Os03g0831500 protein (OSJNBb0027B08.7) in Oryza sativa

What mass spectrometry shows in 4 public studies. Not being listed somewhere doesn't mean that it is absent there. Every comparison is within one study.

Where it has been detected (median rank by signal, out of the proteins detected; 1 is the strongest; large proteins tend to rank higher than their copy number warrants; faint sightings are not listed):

  leaf  no. 820 of 7800 (3 studies, 760 to 4000)
  seed  no. 1400 of 6000 (1 study)
  seedling  no. 1600 of 4200 (1 study)

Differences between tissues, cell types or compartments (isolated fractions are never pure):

  seed vs leaf [Oryza sativa]: 1.9× lower (n=3)